## Microtubule-actin cross-linking factor 1 (APZ42_015074) in Daphnia magna

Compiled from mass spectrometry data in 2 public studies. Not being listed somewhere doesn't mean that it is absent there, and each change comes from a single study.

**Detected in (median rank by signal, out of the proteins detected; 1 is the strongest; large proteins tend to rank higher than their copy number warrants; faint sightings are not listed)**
• whole organism [rank 210 of 2300 (1 study)]
• whole body [rank 760 of 4400 (1 study)]
• gut [rank 1600 of 5000 (1 study)]